== Rattus norvegicus Ddhd2 (DDHD domain containing 2) ==

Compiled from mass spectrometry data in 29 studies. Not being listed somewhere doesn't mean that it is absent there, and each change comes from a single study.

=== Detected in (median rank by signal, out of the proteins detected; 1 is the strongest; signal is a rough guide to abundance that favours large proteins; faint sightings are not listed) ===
  INS-1E cells: #960 of 10000 (1 study)
  cerebellum molecular layer: #1700 of 5100 (1 study)
  spinal cord: #2100 of 6700 (2 studies, 1900 to 2200)
  RCS cells: #1500 of 3400 (1 study)
  hippocampus: #2200 of 6800 (4 studies, 990 to 2800)
  Sertoli cells: #1800 of 4400 (1 study)
  brain: #2100 of 6100 (2 studies, 1100 to 3200)
  medial prefrontal cortex: #1900 of 4500 (1 study)
  cerebellar white matter: #2000 of 4900 (1 study)
  INS-1 cells: #2000 of 5000 (1 study)
  medial amygdala: #1900 of 4500 (1 study)
  cardiac fibroblasts: #1500 of 2800 (1 study)
  trigeminal ganglion: #2100 of 4800 (1 study)
  frontal cortex: #2400 of 5800 (2 studies, 1800 to 3100)
  nucleus accumbens: #2500 of 5900 (2 studies, 2400 to 2500)
  neurointermediate lobe of pituitary: #2900 of 7400 (2 studies, 2400 to 3400)
  PC12 cells: #2100 of 3900 (1 study)
  cardiomyocytes: #2000 of 3000 (1 study)
  cultured neuronal cells: #3400 of 6300 (1 study)
  liver: #3500 of 5900 (2 studies, 2900 to 4100)
  heart: #4000 of 6500 (2 studies, 3700 to 4400)
  NR8383 cells: #4000 of 6000 (1 study)
  kidney: #4600 of 7600 (2 studies, 3700 to 5500)
  bone marrow mesenchymal stromal cells: #4800 of 7300 (1 study)

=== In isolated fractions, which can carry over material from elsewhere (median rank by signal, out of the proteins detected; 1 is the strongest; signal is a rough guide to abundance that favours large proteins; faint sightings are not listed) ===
  INS-1E cells, cytoplasm: #710 of 6800 (1 study)
  INS-1E cells, membranes: #1400 of 9300 (1 study)

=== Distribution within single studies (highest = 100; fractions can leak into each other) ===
  fractions of INS-1E cells: cytoplasm 100, whole 48, membranes 27, nucleus 10

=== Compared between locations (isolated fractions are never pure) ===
  cardiac fibroblasts vs cardiomyocytes [Rattus norvegicus]: 1.8-fold higher (n=3)
  membrane fraction vs total lysate [Rattus norvegicus INS-1E cells]: 2.2-fold lower (n=3)
  nucleus vs total lysate [Rattus norvegicus INS-1E cells]: 5-fold lower (n=3)